# LOC477441, Glyceraldehyde-3-phosphate dehydrogenase in Canis lupus [J9P540]

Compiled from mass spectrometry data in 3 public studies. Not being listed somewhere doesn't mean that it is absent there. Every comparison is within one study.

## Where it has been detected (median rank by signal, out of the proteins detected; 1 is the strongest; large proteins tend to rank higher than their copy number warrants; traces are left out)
endothelial colony-forming cells  rank 31 of 7200 (1 study)

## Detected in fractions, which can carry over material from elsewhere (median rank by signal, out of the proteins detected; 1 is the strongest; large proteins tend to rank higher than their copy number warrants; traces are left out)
ileum, mucus  rank 19 of 3100 (1 study)
jejunum, mucus  rank 20 of 3500 (1 study)
distal colon, mucus  rank 31 of 3600 (1 study)
duodenum, mucus  rank 54 of 3300 (1 study)
proximal colon, mucus  rank 55 of 3200 (1 study)
cecum, mucus  rank 57 of 2700 (1 study)
dog uterine stromal cells, extracellular vesicles  rank 100 of 2200 (1 study)